## Interactors of GFP-tagged TEBP-2 in nuclease-treated Caenorhabditis elegans embryo extracts

TEBP-2 is a double-stranded telomeric DNA-binding protein of C. elegans. It was immunoprecipitated with anti-GFP from embryo extracts of a TEBP-2::GFP strain and compared with the same pulldown from untagged wild-type N2 embryos. Nuclease treatment of the extracts removes nucleic acids, so partners that remain are expected to bind through protein contacts.

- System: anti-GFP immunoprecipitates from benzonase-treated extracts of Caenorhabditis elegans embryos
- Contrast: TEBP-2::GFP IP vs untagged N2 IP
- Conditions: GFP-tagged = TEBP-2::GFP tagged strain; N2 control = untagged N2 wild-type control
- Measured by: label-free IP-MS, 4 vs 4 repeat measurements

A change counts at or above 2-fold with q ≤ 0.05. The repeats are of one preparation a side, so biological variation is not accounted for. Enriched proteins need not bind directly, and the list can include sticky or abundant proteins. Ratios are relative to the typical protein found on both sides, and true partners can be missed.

Of 339 proteins tested, 7 were enriched.

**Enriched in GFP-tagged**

| gene name | protein | fold | same direction in |
| --- | --- | --- | --- |
| WBGene00020464 |  | 16-fold | 4/4 |
| WBGene00018793 |  | 5.9-fold | 4/4 |
| ima-2 | Importin subunit alpha-2 | 2.6-fold | 4/4 |
| rps-25 | Small ribosomal subunit protein eS25 | 2.2-fold | 4/4 |

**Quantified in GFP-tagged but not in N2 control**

| symbol | protein | replicates detected |
| --- | --- | --- |
| pot-2 | Protection of telomeres homolog 2 | 4/4 |
| WBGene00045237 |  | 4/4 |
| pot-1 | Protection of telomeres homolog 1 | 4/4 |

POT-1 and POT-2 were detected only in the tagged pulldown, so their association with TEBP-2 (WBGene00020464) does not depend on intact DNA or RNA. Importin alpha and a ribosomal protein are only mildly enriched.